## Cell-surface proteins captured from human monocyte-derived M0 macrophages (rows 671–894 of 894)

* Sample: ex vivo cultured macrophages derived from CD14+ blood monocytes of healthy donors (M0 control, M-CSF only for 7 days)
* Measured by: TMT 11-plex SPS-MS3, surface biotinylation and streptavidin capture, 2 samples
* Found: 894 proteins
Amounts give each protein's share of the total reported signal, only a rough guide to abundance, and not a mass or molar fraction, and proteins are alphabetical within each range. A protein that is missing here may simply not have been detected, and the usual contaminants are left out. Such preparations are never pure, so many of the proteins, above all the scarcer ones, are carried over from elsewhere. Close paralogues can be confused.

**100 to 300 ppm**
* A0A140VJG8, Catechol O-methyltransferase
* A0A140VJI7, Testicular tissue protein Li 61
* A0A140VK00, Testicular tissue protein Li 227
* A0A140VK53, Testicular secretory protein Li 53
* A0A291FIZ5, Complex I-75kD
* A0A384MTZ1, Cytochrome b-c1 complex subunit Rieske, mitochondrial
* A0A384N6A4, 10 kDa heat shock protein, mitochondrial
* A0A384N6C7, Epididymis secretory sperm binding protein
* A8K2X4, cDNA FLJ75401, highly similar to Homo sapiens endoglin (Osler-Rendu-Weber syndrome 1), mRNA
* A8K329, cDNA FLJ76656, highly similar to Homo sapiens scaffold attachment factor B (SAFB), mRNA
* A8K3C3, T-complex protein 1 subunit delta
* A8K6V3, cDNA FLJ78677, highly similar to Homo sapiens splicing factor 3b, subunit 3, 130kDa (SF3B3), mRNA
* A8KAP3, 116 kDa U5 small nuclear ribonucleoprotein component
* ABCF1, ATP-binding cassette sub-family F member 1; known location: cytoplasm and nucleus
* ACBD5, Acyl-CoA-binding domain-containing protein 5; known location: peroxisome
* ACTN1, Alpha-actinin cytoskeletal isoform
* AGK, Acylglycerol kinase, mitochondrial; known location: mitochondrion
* AP2A1, AP-2 complex subunit alpha-1; known location: cell membrane and membrane
* AP2B1, AP complex subunit beta
* APOBEC3A, DNA dC->dU-editing enzyme APOBEC-3A; known location: nucleus and cytoplasm
* APOE, Apolipoprotein E; known location: secreted and extracellular space
* ARTS-1, Aminopeptidase
* ATAD3B, ATPase family AAA domain-containing protein 3B; known location: mitochondrion
* ATP2B4, Plasma membrane calcium-transporting ATPase 4; known location: cell membrane and cell projection
* B0AZQ4, Structural maintenance of chromosomes protein
* B2R7W4, cDNA, FLJ93632, highly similar to Homo sapiens heterogeneous nuclear ribonucleoprotein R (HNRPR), mRNA
* B2R802, U1 small nuclear ribonucleoprotein A
* B2R853, cDNA, FLJ93744, highly similar to Homo sapiens keratin 6E (KRT6E), mRNA
* B2R880, 2'-phospho-ADP-ribosyl cyclase
* B2RAS2, Adenosine deaminase
* B3KWV6, Cytoplasmic FMR1-interacting protein
* B3KXA2, Metavinculin
* B4DKV4, cDNA FLJ60647, highly similar to Keratin, type II cytoskeletal 6B
* B7Z3K9, Fructose-bisphosphate aldolase
* BLVRB, Flavin reductase (NADPH); known location: cytoplasm
* BST1, ADP-ribosyl cyclase/cyclic ADP-ribose hydrolase
* BTN2A1, Butyrophilin subfamily 2 member A1; known location: membrane
* CBX3, Chromobox homolog 3 (HP1 gamma homolog, Drosophila)
* CD276, CD276 antigen; known location: membrane
* CD40, Tumor necrosis factor receptor superfamily member 5; known location: cell membrane and secreted
* CNN2, Calponin
* COL14A1, Collagen alpha-1(XIV) chain; known location: secreted and extracellular space
* COLGALT1, Procollagen galactosyltransferase 1; known location: endoplasmic reticulum
* COPA, Coatomer subunit alpha; known location: cytoplasm and Golgi
* CSF2RA, Granulocyte-macrophage colony-stimulating factor receptor subunit alpha; known location: cell membrane and secreted
* CTNND1, Catenin delta-1; known location: cell junction and adherens junction
* DARS1, Aspartate--tRNA ligase, cytoplasmic; known location: cytoplasm and cytosol
* DECR1, 2,4-dienoyl-CoA reductase [(3E)-enoyl-CoA-producing], mitochondrial; known location: mitochondrion
* DHRS7B, Dehydrogenase/reductase SDR family member 7B; known location: endoplasmic reticulum
* DLD, Dihydrolipoyl dehydrogenase
* DLST, Dihydrolipoyllysine-residue succinyltransferase component of 2-oxoglutarate dehydrogenase complex, mitochondrial; known location: mitochondrion and nucleus
* DNAJB6, DnaJ homolog subfamily B member 6
* EIF2S2, Eukaryotic translation initiation factor 2 beta
* EIF3CL, Eukaryotic translation initiation factor 3 subunit C-like protein; known location: cytoplasm
* EIF4E2, Eukaryotic translation initiation factor 4E type 2; known location: cytoplasm and p-body
* ELMO1, Engulfment and cell motility protein 1; known location: cytoplasm and cell membrane
* ENTPD1, Ectonucleoside triphosphate diphosphohydrolase 1; known location: membrane and caveola
* EPHB2, Ephrin type-B receptor 2; known location: cell membrane and cell projection
* EWSR1, RNA-binding protein EWS; known location: nucleus and cytoplasm
* FAM62A, Family with sequence similarity 62 (C2 domain containing), member A, isoform CRA_a
* FUCA1, Tissue alpha-L-fucosidase; known location: lysosome
* GLNC1, Globin C1
* GM2A, Ganglioside GM2 activator; known location: lysosome
* GNAI3, Guanine nucleotide-binding protein G(i) subunit alpha-3; known location: cytoplasm and cell membrane
* H2AC21, Histone H2A type 2-B; known location: nucleus and chromosome
* H2AX, Histone H2AX; known location: nucleus and chromosome
* HEBP1, Heme-binding protein 1
* HEL-S-129m, Epididymis secretory sperm binding protein Li 129m
* HMGB2, High mobility group protein B2; known location: nucleus and chromosome
* HNRNPA0, Heterogeneous nuclear ribonucleoprotein A0; known location: nucleus
* HNRNPDL, Heterogeneous nuclear ribonucleoprotein D-like; known location: nucleus and cytoplasm
* IKBKB, Inhibitor of nuclear factor kappa-B kinase subunit beta; known location: cytoplasm and nucleus
* IKBKG, NF-kappa-B essential modulator; known location: cytoplasm and nucleus
* IMMT, MICOS complex subunit MIC60; known location: mitochondrion
* KCNAB2, K(+) channel subunit beta-2
* MECP2, Methyl-CpG-binding protein 2
* MIA2, Melanoma inhibitory activity protein 2; known location: endoplasmic reticulum
* MILR1, Allergin-1; known location: cell membrane
* MYH10, Myosin-10; known location: cell projection and lamellipodium
* N-PAC, Glyoxylate reductase 1 homolog
* NCKAP1L, Nck-associated protein 1-like; known location: cell membrane and cytoplasm
* NDUFS2, NADH dehydrogenase [ubiquinone] iron-sulfur protein 2, mitochondrial; known location: mitochondrion
* NECTIN2, Nectin-2; known location: cell membrane
* NNT, NAD(P) transhydrogenase, mitochondrial; known location: mitochondrion
* NTPCR, Cancer-related nucleoside-triphosphatase
* PFKP, ATP-dependent 6-phosphofructokinase, platelet type; known location: cytoplasm
* PLEKHO2, Pleckstrin homology domain-containing family O member 2
* POF1B, Protein POF1B; known location: cell junction and tight junction
* POR, NADPH--cytochrome P450 reductase
* PPAN-P2RY11, HCG2039996
* PRDX3, Thioredoxin-dependent peroxide reductase, mitochondrial; known location: mitochondrion and cytoplasm
* PRDX6, Peroxiredoxin-6; known location: cytoplasm and lysosome
* PRNP, Major prion protein
* PSTPIP2, Proline-serine-threonine phosphatase-interacting protein 2; known location: cytoplasm and membrane
* PTGES3, Prostaglandin E synthase 3 (Cytosolic), isoform CRA_c
* PTPN1, Tyrosine-protein phosphatase non-receptor type
* PTPRE, Receptor-type tyrosine-protein phosphatase epsilon; known location: cell membrane and cytoplasm
* Q53HW7, Sulfide dehydrogenase like
* Q59EF6, Calcium-activated neutral proteinase 2
* Q59G24, Activated RNA polymerase II transcriptional coactivator p15
* Q59H08, Hexokinase
* RAB5A, RAB5A, member RAS oncogene family, isoform CRA_a
* RACK1, Small ribosomal subunit protein RACK1; known location: cell membrane and cytoplasm
* RAE1, Rae1 protein homolog
* RBM47, RNA-binding protein 47; known location: nucleus and cytoplasm
* RCC2, Epididymis secretory sperm binding protein
* RPL13, Large ribosomal subunit protein eL13; known location: cytoplasm
* RPL18, 60S ribosomal protein L18
* RPL3, Large ribosomal subunit protein uL3; known location: nucleus and nucleolus
* RPL36A, 60S ribosomal protein L36a
* RPS28, 40S ribosomal protein S28
* RPS6KA1, Ribosomal protein S6 kinase alpha-1; known location: nucleus and cytoplasm
* RPSA, 40S ribosomal protein SA
* RUVBL1, RuvB-like helicase
* SAP18, Histone deacetylase complex subunit SAP18; known location: nucleus and cytoplasm
* SCAMP3, Secretory carrier-associated membrane protein 3; known location: membrane
* SEPTIN9, Septin-9; known location: cytoplasm and cytoskeleton
* SF3B2, Splicing factor 3B subunit 2; known location: nucleus
* SLC7A7, Solute carrier family 7 member 7 isoform 1
* SNRNP200, U5 small nuclear ribonucleoprotein 200 kDa helicase; known location: nucleus
* SNRPA1, U2 small nuclear ribonucleoprotein A'; known location: nucleus
* SNU13, Ribonucloprotein
* SNX5, SNX5 protein
* SPCS2, Microsomal signal peptidase 25 kDa subunit
* SRRM1, Serine/arginine repetitive matrix 1 isoform 2
* STK10, Serine/threonine-protein kinase 10; known location: cell membrane
* STX12, Syntaxin-12; known location: endosome membrane and Golgi
* STX7, Syntaxin-7; known location: early endosome membrane
* STXBP2, Syntaxin-binding protein 2
* SUMO2, Small ubiquitin-related modifier 2; known location: nucleus and pml body
* SURF4, Surfeit locus protein 4; known location: endoplasmic reticulum and Golgi
* TALDO1, Transaldolase; known location: nucleus and cytoplasm
* TCP1, T-complex protein 1 subunit alpha; known location: cytoplasm and cytosol
* TGFBI, Transforming growth factor-beta-induced protein ig-h3
* TGOLN2, Trans-Golgi network integral membrane protein 2
* TMCO1, Calcium load-activated calcium channel; known location: endoplasmic reticulum and Golgi
* TNFAIP2, Tumor necrosis factor alpha-induced protein 2
* TOR1AIP1, Torsin-1A-interacting protein 1
* TSG101, Tumor susceptibility gene 101 protein; known location: cytoplasm and early endosome membrane
* TWF2, Twinfilin-2; known location: cytoplasm and cytoskeleton
* U2AF2, Splicing factor U2AF 65 kDa subunit; known location: nucleus
* UBE1, Ubiquitin-activating enzyme E1
* UBE2L3, Ubiquitin-conjugating enzyme E2L 3, isoform CRA_a
* VAPB, VAMP (Vesicle-associated membrane protein)-associated protein B and C
* VDAC3, Non-selective voltage-gated ion channel VDAC3; known location: mitochondrion and membrane
* VKORC1, Vitamin K epoxide reductase complex subunit 1; known location: endoplasmic reticulum
* WASF2, Actin-binding protein WASF2; known location: cytoplasm and cytoskeleton
* YWHAH, Tyrosine 3-monooxygenase/tryptophan 5-monooxygenase activation protein, eta polypeptide, isoform CRA_b

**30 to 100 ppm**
* A0A6B9UF09, LAIR1
* A8K7Y3, cDNA FLJ76923, highly similar to Homo sapiens SLAM family member 7 (SLAMF7), mRNA
* ACLY, ATP-citrate (pro-S-)-lyase
* ADAM9, Disintegrin and metalloproteinase domain-containing protein 9; known location: cell membrane and secreted
* ALYREF, THO complex subunit 4
* APOL3, Apolipoprotein L3; known location: cytoplasm
* B2R9U2, Peptidylprolyl isomerase
* B2RDN9, ATP-dependent DNA helicase 2 subunit 1
* B3KQB4, PRA1 family protein
* B3KW79, Carboxypeptidase
* B4DJM5, cDNA FLJ61294, highly similar to Keratin, type I cytoskeletal 17
* B4DRU3, cDNA FLJ58111, highly similar to Plexin-D1
* B4DT31, cDNA FLJ53425, highly similar to Far upstream element-binding protein 1
* B4E1T5, cDNA FLJ55764, highly similar to Apolipoprotein-L2
* BTN3A3, Butyrophilin, subfamily 3, member A3, isoform CRA_b
* CLC, Galectin-10; known location: cytoplasm and cytosol
* CLIP1, CAP-Gly domain-containing linker protein 1; known location: cytoplasm and cytoskeleton
* CNP, 2',3'-cyclic-nucleotide 3'-phosphodiesterase; known location: membrane and melanosome
* COPB2, Coatomer subunit beta'; known location: cytoplasm and cytosol
* COPG1, Coatomer subunit gamma-1; known location: cytoplasm and Golgi
* DBNL, Drebrin-like protein; known location: cytoplasm and cytoskeleton
* DCTN1, Dynactin subunit 1; known location: cytoplasm and cytoskeleton
* DPM1, Dolichol-phosphate mannosyltransferase subunit 1
* FAS, Apo-1 antigen
* FLJ10292, Mago nashi protein
* GNAS, Guanine nucleotide-binding protein G(s) subunit alpha isoforms XLas; known location: cell membrane and apical cell membrane
* GNB4, Guanine nucleotide-binding protein subunit beta-4
* H2BC13, Histone H2B type 1-L; known location: nucleus and chromosome
* HLA-C, HLA class I histocompatibility antigen, C alpha chain; known location: cell membrane and endoplasmic reticulum
* HMGN1, High-mobility group nucleosome binding domain 1
* HNRNPCL4, Heterogeneous nuclear ribonucleoprotein C-like 4
* ITGB5, Integrin beta-5; known location: cell membrane
* ITPR2, Inositol 1,4,5-trisphosphate-gated calcium channel ITPR2; known location: endoplasmic reticulum and cytoplasmic vesicle
* MX2, Interferon-induced GTP-binding protein Mx2; known location: cytoplasm and nucleus
* NAPA, Alpha-soluble NSF attachment protein; known location: cell membrane
* NIBAN1, Protein Niban 1; known location: cytoplasm and membrane
* NOLC1, Nucleolar and coiled-body phosphoprotein 1
* NUP153, Nucleoporin 153kDa, isoform CRA_a
* NUP205, Nuclear pore complex protein Nup205; known location: nucleus and nuclear pore complex
* NUP93, Nuclear pore complex protein Nup93
* O60354, Loricrin
* PABPC4, Polyadenylate-binding protein
* PFKL, ATP-dependent 6-phosphofructokinase, liver type; known location: cytoplasm
* PLRG1, Pleiotropic regulator 1; known location: nucleus
* PML, Protein PML; known location: nucleus and nucleoplasm
* POLR2A, DNA-directed RNA polymerase II subunit RPB1; known location: nucleus and cytoplasm
* POSTN, Periostin; known location: Golgi and secreted
* PPP1CC, Serine/threonine-protein phosphatase
* PTBP1, Polypyrimidine tract-binding protein 1; known location: nucleus
* PUM1, Pumilio homolog 1
* RAB15, Ras-related protein Rab-15
* RAB1B, RAB1B protein
* RABGAP1L, Rab GTPase-activating protein 1-like
* RBM25, RNA-binding protein 25; known location: nucleus and cytoplasm
* RNF130, E3 ubiquitin-protein ligase RNF130
* SERPINF1, Pigment epithelium-derived factor; known location: secreted and melanosome
* SLC11A1, Natural resistance-associated macrophage protein 1; known location: late endosome membrane and lysosome
* SLC16A7, Monocarboxylate transporter 2; known location: cell membrane and basolateral cell membrane
* SLC4A7, Anion exchange protein
* SMU1, WD40 repeat-containing protein SMU1
* SNRPD2, Small nuclear ribonucleoprotein Sm D2; known location: cytoplasm and cytosol
* SRP68, Signal recognition particle subunit SRP68; known location: cytoplasm and nucleus
* SSR3, Translocon-associated protein subunit gamma; known location: endoplasmic reticulum
* STT3B, Dolichyl-diphosphooligosaccharide--protein glycosyltransferase subunit STT3B; known location: endoplasmic reticulum
* TLR4, Toll-like receptor 4
* TOP2B, DNA topoisomerase 2-beta; known location: nucleus and nucleolus
* TPR, Nucleoprotein TPR; known location: nucleus and nuclear pore complex
* UQCRH, Cytochrome b-c1 complex subunit 6, mitochondrial; known location: mitochondrion
* USO1, General vesicular transport factor p115; known location: cytoplasm and cytosol
* VAC14, Protein VAC14 homolog; known location: endosome membrane and microsome membrane
* VCP, Transitional endoplasmic reticulum ATPase; known location: cytoplasm and cytosol
* YWHAQ, 14-3-3 protein theta; known location: cytoplasm
* ZDHHC5, Palmitoyltransferase ZDHHC5; known location: cell membrane and synapse

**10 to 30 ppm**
* ADIA, Adiponectin A
* DEFA1, Neutrophil defensin 1; known location: secreted
* LGALS3BP, Galectin-3-binding protein; known location: secreted and extracellular space